# Pseudomonas aeruginosa Putative AMP-binding protein (PA14_43610)

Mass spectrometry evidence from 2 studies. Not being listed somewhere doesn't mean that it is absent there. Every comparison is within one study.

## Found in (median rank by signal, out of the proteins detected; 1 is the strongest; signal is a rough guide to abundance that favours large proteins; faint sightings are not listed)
cultured cells — no. 2600 of 4400 (1 study)

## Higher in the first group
transition to carbon starvation (immediately after switch) vs 48 h nitrogen starvation — Pseudomonas aeruginosa UCBPP-PA14 cells in MOPS minimal medium — 3.7x (n=4)
10 h vs 1 h of growth — Pseudomonas aeruginosa PA14 liquid cultures — 1.8x (n=4)